== Macaca fascicularis DDB1 – CPSF_A domain-containing protein ==

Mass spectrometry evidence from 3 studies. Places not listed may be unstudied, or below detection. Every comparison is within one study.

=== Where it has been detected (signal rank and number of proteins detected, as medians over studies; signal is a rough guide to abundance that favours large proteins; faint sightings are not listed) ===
liver	#630 of 4300 (1 study)
sperm	#520 of 1500 (1 study)

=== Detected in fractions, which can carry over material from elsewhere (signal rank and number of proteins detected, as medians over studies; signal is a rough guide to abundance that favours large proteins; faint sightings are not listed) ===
cerebral cortex, synaptosomes	#1300 of 7900 (1 study)